## Carbenicillin versus untreated Pseudomonas aeruginosa LESlike1 at 4 h

LESlike1 is a beta-lactam-susceptible cystic fibrosis isolate related to the Liverpool epidemic strain. It was exposed to carbenicillin at its minimal inhibitory concentration for 4 h and compared with untreated cultures harvested at the same time. Carbenicillin is a penicillin that inhibits the penicillin-binding proteins that cross-link peptidoglycan, and whole-cell proteomes were measured by label-free mass spectrometry.

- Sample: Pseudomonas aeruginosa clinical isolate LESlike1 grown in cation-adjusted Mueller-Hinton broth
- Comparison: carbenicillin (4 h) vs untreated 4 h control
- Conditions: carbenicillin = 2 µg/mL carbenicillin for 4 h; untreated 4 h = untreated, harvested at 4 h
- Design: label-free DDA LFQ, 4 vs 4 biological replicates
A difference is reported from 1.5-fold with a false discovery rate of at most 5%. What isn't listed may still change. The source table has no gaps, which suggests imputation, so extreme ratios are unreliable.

Of 2630 proteins tested, 54 were higher and 21 lower in “carbenicillin” than in “untreated 4 h”.

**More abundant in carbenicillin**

| gene | accession | description | fold | replicates agreeing |
| --- | --- | --- | --- | --- |
| clpV1 | Q9I742 | AAA+ ATPase ClpV1 | 110x | 4/4 |
| vgrG1c | Q9I0F3 | Type VI secretion system spike protein VgrG1c | 35x | 4/4 |
| PA1658 | Q9I367 | Type VI secretion system contractile sheath large subunit | 29x | 4/4 |
| PA0080 | Q9I752 | Type VI secretion system lipoprotein TssJ | 26x | 4/4 |
| PA3483 | Q9HYC6 | DUF4349 domain-containing protein | 22x | 4/4 |
| eagT6 | Q9I738 | Effector EagT6 | 22x | 4/4 |
| PA1657 | Q9I368 | Type VI secretion system contractile sheath small subunit | 20x | 4/4 |
| PA0277 | Q9I6L3 | Peptidase M48 domain-containing protein | 18x | 4/4 |
| tse5 | Q9I0F4 | Toxin protein Tse5 | 17x | 4/4 |
| tssK1 | Q9I753 | Type VI secretion system baseplate component TssK1 | 17x | 4/4 |
| PA1791 | Q9I2V1 | Band 7 domain-containing protein | 16x | 4/4 |
| ppkA | Q9I758 | non-specific serine/threonine protein kinase | 13x | 4/4 |
| tssB1 | Q9I749 | Type VI secretion system sheath protein TssB1 | 11x | 4/4 |
| hcp1 | Q9I747 | Protein hcp1 | 9.8x | 4/4 |
| PA0126 | Q9I706 | Lipoprotein | 8.2x | 4/4 |
| PA4489 | Q9HVT2 | Alpha-2-macroglobulin homolog | 7.9x | 4/4 |
| vgrG1a | Q9I741 | Type VI secretion system spike protein VgrG1a | 7.9x | 4/4 |
| PA5113 | Q9HU71 | DUF3999 domain-containing protein | 7.5x | 4/4 |
| PA0644 | Q9I5S2 | Uncharacterized protein | 7.5x | 4/4 |
| tssC1 | Q9I748 | Type VI secretion system sheath protein TssC1 | 7.1x | 4/4 |
| PA3730 | Q9HXR2 | DUF1449 family protein | 6.9x | 4/4 |
| PA5136 | Q9HU48 | Exo-alpha-sialidase | 6.6x | 4/4 |
| PA3728 | Q9HXR4 | AAA family ATPase | 6.5x | 4/4 |
| PA4487 | Q9HVT4 | DUF2135 domain-containing protein | 6.3x | 4/4 |
| PA0040 | Q9I792 | POTRA domain-containing protein | 5.2x | 4/4 |
| pppA | Q9I757 | PppA | 5.1x | 4/4 |
| PA4317 | Q9HW84 | Transmembrane protein | 5x | 4/4 |
| PA2725 | Q9I0B7 | Probable chaperone | 5x | 4/4 |
| PA3317 | Q9HYS7 | Outer membrane lipoprotein | 4x | 4/4 |
| PA1069 | Q9I4Q5 | Tetratricopeptide repeat protein | 3.8x | 4/4 |
| PA1662 | Q9I363 | Probable ClpA/B-type protease | 3.5x | 4/4 |
| PA0070 | Q9I762 | Glycine zipper domain-containing protein | 3.5x | 4/4 |
| tssM1 | Q9I755 | Type VI secretion system component TssM1 | 3.4x | 4/4 |
| cspD | Q9I0L6 | Cold shock-like protein CspD | 3.4x | 4/4 |
| PA3716 | Q9HXS5 | WG repeat-containing protein | 3.4x | 4/4 |
| PA3729 | Q9HXR3 | Flotillin family protein | 3.3x | 4/4 |
| PA2581 | Q9I0Q5 | Lipoprotein | 3.2x | 4/4 |
| PA2462 | Q9I120 | Filamentous haemagglutinin FhaB/tRNA nuclease CdiA-like TPS domain-containing protein | 2.7x | 4/4 |
| PA1048 | Q9I4S6 | Probable outer membrane protein | 2.6x | 4/4 |
| PA3908 | Q9HXA5 | Immunity protein 52 domain-containing protein | 2.5x | 4/4 |
| PA0045 | Q9I787 | Curli production assembly/transport component CsgG | 2.5x | 4/4 |
| PA3850 | Q9HXF6 | DUF1963 domain-containing protein | 2.3x | 4/4 |
| PA0659 | Q9I5R2 | DUF805 domain-containing protein | 2.2x | 4/4 |
| ftsI | G3XD46 | Peptidoglycan D,D-transpeptidase FtsI | 2.2x | 4/4 |
| UPI00036E60EB | UPI00036E60EB |  | 2.1x | 4/4 |
| PA3267 | Q9HYX4 | Phospholipid/glycerol acyltransferase domain-containing protein | 1.8x | 4/4 |
| PA3731 | Q9HXR1 | PspA/IM30 family protein | 1.7x | 4/4 |
| PA4322 | Q9HW79 | AAA+ ATPase domain-containing protein | 1.7x | 4/4 |
| PA5232 | Q9HTV8 | Multidrug resistance protein MdtA-like alpha-helical hairpin domain-containing protein | 1.6x | 4/4 |
| PA0537 | Q9I5Z9 | LemA family protein | 1.6x | 4/4 |
| UPI000188FCAE | UPI000188FCAE |  | 1.6x | 4/4 |
| PA0938 | Q9I520 | Chain-length determining protein | 1.6x | 4/4 |
| PA4735 | Q9HV64 | DUF748 domain-containing protein | 1.6x | 4/4 |
| estA | O33407 | Esterase EstA | 1.5x | 4/4 |

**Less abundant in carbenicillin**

| gene | accession | name | fold | replicates agreeing |
| --- | --- | --- | --- | --- |
| PA2266 | Q9I1K7 | Probable cytochrome c | 7.2x | 4/4 |
| PA3856 | Q9HXF0 | SnoaL-like domain-containing protein | 5.7x | 4/4 |
| PA4739 | Q9HV60 | Osmotically-inducible protein Y | 4x | 4/4 |
| cysP | Q9I3L9 | Thiosulfate-binding protein | 2.9x | 4/4 |
| PA0943 | Q9I515 | Dehydrogenase | 2.8x | 4/4 |
| PA2659 | Q9I0H9 | PepSY domain-containing protein | 2.7x | 4/4 |
| PA0754 | Q9I5H5 | Tripartite tricarboxylate transporter substrate binding protein | 2.2x | 4/4 |
| PA4453 | Q9HVW4 | Toluene tolerance protein | 2.2x | 4/4 |
| PA1579 | Q9I3D8 | Uncharacterized protein PA1579 | 2.2x | 4/4 |
| PA0315 | Q9I6H6 | DUF4399 domain-containing protein | 2.2x | 4/4 |
| dsbA | P0C2B2 | Thiol:disulfide interchange protein DsbA | 2.2x | 4/4 |
| azu | P00282 | Azurin | 2.2x | 4/4 |
| PA0423 | Q9I690 | UPF0312 protein PA0423 | 2.1x | 4/4 |
| PA3190 | Q9HZ48 | Probable sugar-binding periplasmic protein | 2.1x | 4/4 |
| PA1342 | Q9I402 | L-glutamate/L-aspartate-binding protein | 2.1x | 4/4 |
| PA4107 | Q9HWS1 | EF-hand domain-containing protein | 1.9x | 4/4 |
| PA4502 | Q9HVR9 | Probable binding protein component of ABC transporter | 1.8x | 4/4 |
| aotJ | G3XD47 | L-arginine-binding protein | 1.8x | 4/4 |
| braC | P21175 | Leucine-, isoleucine-, valine-, threonine-, and alanine-binding protein | 1.8x | 4/4 |
| PA5217 | Q9HTX3 | Probable binding protein component of ABC iron transporter PA5217 | 1.7x | 4/4 |
| prc | Q9HYY3 | Periplasmic tail-specific protease | 1.5x | 4/4 |

The largest increases belong to the H1 type VI secretion system: ClpV1, Hcp1, VgrG1a and VgrG1c, the sheath proteins TssB1 and TssC1, the baseplate protein TssK1, the effector Tse5 and the PpkA/PppA kinase-phosphatase pair that controls its firing. Many periplasmic proteins fall, including substrate-binding proteins of ABC transporters, azurin, DsbA and the Prc protease. This may reflect loss of periplasmic contents from cells whose envelope is damaged by the drug, rather than reduced synthesis.